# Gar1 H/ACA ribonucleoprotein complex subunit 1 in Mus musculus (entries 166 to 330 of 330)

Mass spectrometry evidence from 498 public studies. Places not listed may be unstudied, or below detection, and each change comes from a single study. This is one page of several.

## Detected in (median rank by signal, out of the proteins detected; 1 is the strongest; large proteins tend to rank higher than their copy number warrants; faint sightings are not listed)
  calvarial osteoblasts  #2200 of 4800 (1 study)
  kidney  #2400 of 5900 (12 studies, middle half 2000 to 2800)
  primary hepatocytes  #2200 of 4900 (2 studies, 950 to 3500)
  MH22a cells  #2500 of 6300 (1 study)
  bone marrow monocytes  #2000 of 4100 (1 study)
  embryo  #2300 of 5400 (2 studies, 1700 to 3000)
  forebrain excitatory neurons  #2200 of 4700 (1 study)
  C2C12 myotubes  #2000 of 3800 (3 studies, 1700 to 2300)
  soleus muscle  #2300 of 4900 (2 studies, 2200 to 2300)
  3T3-L1 adipocytes  #1800 of 3000 (1 study)
  brown adipose tissue  #2400 of 5300 (6 studies, 2200 to 2900)
  pancreatic islets  #2800 of 7200 (4 studies, 1900 to 4900)
  blood myeloid cells  #2600 of 6000 (1 study)
  synovial fluid cells  #1900 of 3100 (1 study)
  colon epithelial cells  #2300 of 4700 (5 studies, 1500 to 2500)
  ML-1 cells  #2800 of 7000 (1 study)
  pericytes  #2400 of 5000 (1 study)
  alveolar type 2 cells  #2100 of 3700 (1 study)
  skeletal muscle  #2100 of 3700 (5 studies, 1600 to 4100)
  right ventricle  #2400 of 4800 (2 studies, 2000 to 2800)
  sublingual gland  #2200 of 3900 (1 study)
  full-grown oocytes  #2000 of 3400 (1 study)
  spinal cord macrophages  #3200 of 8400 (1 study)
  round spermatids  #2800 of 6100 (2 studies, 2300 to 3200)
  intestinal crypts  #2200 of 3800 (2 studies, 1700 to 2600)
  ileum  #2200 of 3800 (2 studies, 1000 to 3300)
  back skin  #2100 of 3600 (1 study)
  subcutaneous adipose tissue  #3300 of 8700 (1 study)
  embryonic cerebral cortex  #2800 of 6200 (2 studies, 2400 to 3200)
  visceral adipose tissue  #3400 of 8700 (1 study)
  Hoxb8-derived neutrophils  #2300 of 3900 (1 study)
  late 1-cell embryo  #2600 of 5200 (2 studies, 2400 to 2900)
  glomerular endothelial cells  #2300 of 4000 (1 study)
  blood basophils  #2200 of 3700 (1 study)
  Hoxb8-derived macrophages  #2400 of 4300 (1 study)
  prostate  #2000 of 3100 (2 studies, 1900 to 2200)
  muscle  #2200 of 3500 (1 study)
  cardiomyocytes  #2800 of 5500 (1 study)
  forepaw  #2200 of 3500 (1 study)
  late 2-cell embryo  #2800 of 5200 (2 studies, 2500 to 3200)
  activated CD4+ T cells  #2700 of 4800 (1 study)
  mesangial cells  #2300 of 3500 (1 study)
  heart  #2700 of 4800 (12 studies, middle half 2500 to 2800)
  podocytes  #2900 of 5500 (2 studies, 2000 to 3800)
  hippocampal neurons  #3400 of 7300 (2 studies, 3100 to 3700)
  dentate gyrus granule cell layer  #2400 of 3700 (1 study)
  cultured microglia  #3400 of 7000 (1 study)
  submandibular gland  #2500 of 3900 (1 study)
  cerebral cortex  #3400 of 7100 (4 studies, 2000 to 5600)
  cortical cultures (Mus musculus with Human alphaherpesvirus 1)  #2600 of 4100 (1 study)
  left ventricle  #2900 of 4800 (3 studies, 2300 to 3100)
  cortical cultures  #2700 of 4200 (1 study)
  MIN6 cells  #3900 of 8300 (1 study)
  thalamus  #4000 of 8800 (1 study)
  epididymal white adipose tissue  #3200 of 5500 (4 studies, 2400 to 4600)
  distal colon  #3300 of 6000 (1 study)
  diaphragm  #3400 of 6100 (1 study)
  aorta  #2800 of 4200 (2 studies, 2400 to 3200)
  cortical astrocytes  #3500 of 6500 (1 study)
  striatum  #3500 of 6500 (5 studies, 1700 to 5300)
  forebrain  #3900 of 7600 (1 study)
  spinal cord neural stem cells  #3300 of 5400 (1 study)
  brain  #3800 of 6900 (17 studies, middle half 2900 to 4300)
  testis  #3800 of 7200 (5 studies, 1400 to 4400)
  cortical neurons (Mus musculus with West Nile virus)  #3200 of 4800 (1 study)
  colon (Mus musculus with Citrobacter rodentium)  #3200 of 4700 (1 study)
  gonadal white adipocytes  #4000 of 7600 (1 study)
  hippocampus  #3800 of 6600 (13 studies, middle half 3400 to 4100)
  lung tumor  #3300 of 5000 (2 studies, 3000 to 3500)
  embryo head  #4000 of 7400 (1 study)
  proximal colon  #3700 of 5900 (1 study)
  prefrontal cortex  #3800 of 6300 (2 studies, 3700 to 4000)
  sciatic nerve  #3900 of 6400 (3 studies, 2800 to 4100)
  skin fibroblasts  #3700 of 5400 (1 study)
  liver sinusoidal endothelial cells  #4300 of 6500 (1 study)

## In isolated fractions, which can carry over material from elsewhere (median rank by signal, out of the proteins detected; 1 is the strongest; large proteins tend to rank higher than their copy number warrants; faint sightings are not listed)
  pluripotent stem cells, chromatin  #180 of 5600 (1 study)
  liver, pericentric heterochromatin  #290 of 2100 (1 study)
  Neuro-2a cells, insoluble fraction  #190 of 800 (1 study)
  mesothelial cells, membranes  #550 of 6000 (1 study)
  iKras PDAC cells, RNA-bound proteins (OOPS interface)  #350 of 2200 (1 study)
  lung, extracellular vesicles  #410 of 2600 (1 study)
  liver, nucleus  #430 of 2800 (1 study)
  embryonic stem cells, acid-extracted histones  #290 of 1200 (1 study)
  embryonic stem cells, chromatin  #520 of 3500 (5 studies, 55 to 960)
  small intestinal epithelial cells, membranes  #750 of 6400 (1 study)
  embryonic stem cells, mitotic chromosomes  #520 of 3100 (1 study)
  C2C12 cells, nucleus  #750 of 5800 (1 study)
  embryonic fibroblasts, chromatin gradient fraction 2  #440 of 1900 (1 study)
  embryonic stem cells, nuclear extract  #580 of 3200 (2 studies, 550 to 620)
  forebrain excitatory neurons, nucleus  #520 of 2100 (1 study)
  embryonic stem cells, nucleus  #730 of 4200 (3 studies, 350 to 860)
  bone marrow, membranes  #1100 of 8500 (1 study)
  brain, nucleus  #740 of 3100 (1 study)
  bone marrow, cytoplasm  #1100 of 7300 (1 study)
  liver, nuclear extract  #1200 of 6500 (1 study)
  stem cells, chromatin  #1000 of 4300 (1 study)
  hepatic stellate cells, membranes  #990 of 3900 (1 study)
  mesothelial cells, cytosol  #1100 of 4200 (1 study)
  epiblast stem cells, chromatin  #1200 of 4000 (1 study)
  small intestinal epithelial cells, cytosol  #1300 of 4900 (1 study)
  kidney, nuclear extract  #1700 of 7200 (1 study)
  brain microvessels, microvascular fragments  #2200 of 9100 (1 study)

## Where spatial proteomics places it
  nucleus, non-chromatin  E14TG2a cells
  nucleus, including nuclear pore complex  cortical neurons

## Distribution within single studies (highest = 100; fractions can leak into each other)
  blastocyst 100, morula 66, 8-cell embryo 43, MII oocytes 26, down to late 2-cell embryo 18
  liver pericentric heterochromatin 100, liver nucleus 83, brain pericentric heterochromatin 9, brain nucleus 8
  microglia 100, BV-2 cells 26, cultured microglia 10
  liver 100, kidney 65, brain 48
  lung 100, large intestine 89, liver 84, stomach 78, down to kidney 44
  dorsal root ganglion 100, paw skin 91, dorsal spinal cord 45, sciatic nerve 42
  fractions of neural stem cells: nucleus 100, whole 16, cytosol 15
  fractions of 4T1 cells: 2800 g pellet 100, small extracellular vesicles 85, large extracellular vesicles 61, blebbisomes 17

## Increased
  8-cell embryo vs 4-cell embryo, in mouse oocytes and preimplantation embryos: 2.1x (n=3)
  blastocyst vs full-grown oocyte, in blastocysts from C57BL/6J female x PWK/PhJ male mice, cultured in vitro from 8-cell embryos vs full-grown oocytes of C57BL/6J female mice: 4.2x (n=2)
  mTOR inhibitor (2 days) vs normal E4.5, in single pre-implantation mouse embryos: 1.6x (n=5)
  sorafenib vs DMSO, in C2C12 mouse myotubes: 2.1x (n=3)
  DSS colitis day 80 vs healthy, in decellularized extracellular matrix of colon from mice: 2.2x (n=5)
  CYLD-deficient vs wild-type, day 4 of reprogramming, in mouse embryonic fibroblasts and early iPSC colonies during reprogramming with Yamanaka factors: 1.8x (n=3)
  cycloheximide (9 h) vs untreated (9 h), in cultured early preimplantation embryos of mice: 3.1x (n=2)
  RDEB vs wild type, 3-4 weeks old, in forepaws of mice: 4.9x (n=3)
  COX10 knockout vs wild type, in gastrocnemius muscle of adult male mice: 2.7x (n=3)
  heterozygous Chchd10 mutant knock-in vs wild type, in heart tissue of mice: 1.3x (n=4)
  unilateral ureteral obstruction vs sham operation, in kidney of adult mice: 2x (n=5)
  IgE and IL-4 vs untreated, in cultured primary mouse mast cells: 1.6x (n=4)
  day 21 vs day 7 of osteogenic differentiation, in matrix vesicles isolated from extracellular matrix of MC3T3-E1 mouse osteoblast cultures: 1.8x (n=3)
  APP NL-G-F knock-in vs wild type, 12 months old, in CD11b-positive microglia isolated from cerebrum of mice: 2x (n=3)
  morula vs 8-cell embryo, in mouse oocytes and preimplantation embryos: 1.5x (n=3)

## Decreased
  trametinib plus nintedanib (3 days) vs untreated, in secreted proteins in concentrated culture supernatant of mouse 9091 pancreatic cancer cells: 1.7x (n=3)
  trametinib plus nintedanib (7 days) vs untreated, in secreted proteins in concentrated culture supernatant of mouse 9091 pancreatic cancer cells: 1.9x (n=3)
  Compound 27 Elovl1 inhibitor (7 days) vs vehicle, in membrane fraction of bone marrow cells from INR leukemic mice co-cultured with bone marrow endothelial cells: 1.6x (n=3)
  cycloheximide (12 h) vs untreated (12 h), in cultured early preimplantation embryos of mice: 4.3x (n=2)
  day 4 neutrophils vs day 0 progenitors, control cells, in neutrophils differentiated from mouse Hoxb8 cells for 4 days vs mouse Hoxb8 cell-derived progenitors, before differentiation: 2.1x (n=3)
  high-fat diet-induced obesity vs chow-fed control, in inguinal white adipose tissue of adult male C57BL/6J mice: 2.1x (n=5)
  differentiated enterocyte-like state (Wnt inhibition with IWP-2) vs crypt-like state (Wnt stimulation with CHIR99021), in mini-gut organoids grown from mouse Lgr5+ intestinal stem cells in Matrigel: 1.6x (n=3)
  differentiated (Wnt inhibition, IWP-2) vs crypt-like (Wnt stimulation, CHIR99021), in mini-gut organoids grown in Matrigel from mouse Lgr5+ intestinal stem cells: 1.6x (n=3)
  4 weeks vs 1 week of age, in kidney of C57BL/6J mice: 1.5x (n=10)
  CCl4 vs olive oil control, in liver of male C57BL/6 mice: 1.3x (n=3)
  450 mOsm/l medium vs 350 mOsm/l control, both at 37 °C, in quiescent primary lung fibroblasts from mice, grown to confluence in culture: 1.6x (n=2)
  32 °C vs 37 °C, both in 350 mOsm/l medium, in quiescent primary lung fibroblasts from mice, grown to confluence in culture: 1.6x (n=2)
  E15.5 vs E14, in neocortex lysate of CD-1 mice: 1.6x (n=3)
  postnatal day 5 vs day 2, in oocytes isolated from mouse ovaries: 2.6x (n=6)
  postnatal day 15 vs day 10, in oocytes isolated from mouse ovaries: 1.8x (n=6)
  beta-cell Vps41 knockout vs floxed control, in pancreatic islets of female mice: 1.6x (n=3)
  activated (CD11a-positive) vs control (CD11a-negative) CD4+ T cells, in wild-type mice, in flow-sorted splenic CD4+ T cells from Plasmodium chabaudi-infected mice at day 6 of infection: 2.3x (n=3)
  activated (CD11a-positive) vs control (CD11a-negative) CD4+ T cells, in P2rx7 knockout mice, in flow-sorted splenic CD4+ T cells from Plasmodium chabaudi-infected mice at day 6 of infection: 3.2x (n=3)

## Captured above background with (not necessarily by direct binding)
  anti-RBM5 rabbit antibody pull-down vs no-antibody control, wild type, in brain tissue of wild-type and R6/2 Huntington's disease model mice, co-immunoprecipitation: quantified only in WT RBM5 rabbit Ab (n=4)
  anti-RBM5 mouse antibody pull-down vs no-antibody control, R6/2 model, in brain tissue of wild-type and R6/2 Huntington's disease model mice, co-immunoprecipitation: quantified only in HD RBM5 mouse Ab (n=4)
  TurboID pull-down vs general negative control, in TurboID streptavidin pull-downs from mouse embryonic fibroblast cells: 4.1x (n=5)
  EU-labelled vs no-EU control, 0 h of NANOG degradation, in EU-RNA click-chemistry pull-downs from mouse embryonic stem cells: quantified only in EU 0 h (n=3)
  EU-labelled vs no-EU control, 2 h of NANOG degradation, in EU-RNA click-chemistry pull-downs from mouse embryonic stem cells: quantified only in EU 2 h (n=3)
  EU-labelled vs no-EU control, 6 h of NANOG degradation, in EU-RNA click-chemistry pull-downs from mouse embryonic stem cells: quantified only in EU 6 h (n=3)
  DBT antibody IP vs IgG IP, wild-type mice, in anti-DBT immunoprecipitates from heart lysates of mice: quantified only in DBT IP WT (n=3)
  UV-crosslinked vs non-crosslinked oligo-dT pull-down, normoxia, in oligo-dT pull-downs of mRNA-bound proteins from mouse mIMCD-3 cells: 3x (n=4)
  Biotin-pd7SK pull-down vs scrambled Biotin-scr control, in streptavidin pull-downs with biotinylated RNA oligonucleotides from lysate of mouse NSC-34 cells: 2.8x (n=3)

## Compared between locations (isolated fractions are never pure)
  brain capillary fraction vs whole brain lysate, in Mus musculus: 2.9x higher (n=4)
  isolated brain endothelial cells vs full brain tissue, in Mus musculus: 14x higher (n=4)
  dorsal spinal cord vs dorsal root ganglia, in Mus musculus: 2.1x lower (n=6)
  nuclear extract vs cytosolic fraction, in fractions of E14 mouse embryonic stem cells: 6.4x higher (n=2)
  kidney vs liver, ZT10, in Mus musculus nuclear extract: 1.8x lower (n=3)
  liver vs brain, in Mus musculus: 2.1x higher (n=2)
  lung vs liver, ZT7, in Mus musculus nuclear extract: 3.2x lower (n=3)
  nucleus vs whole cell input, in mouse neural stem cells: 6.2x higher (n=4)
  nucleus vs cytosol, in mouse neural stem cells: 6.5x higher (n=4)
  sorted mast cells vs total peritoneal exudate cells, in Mus musculus: 2.4x lower (n=6)
  TIS vs parental cell lysate, in Mus musculus T-cell blasts: 4.8x lower (n=3)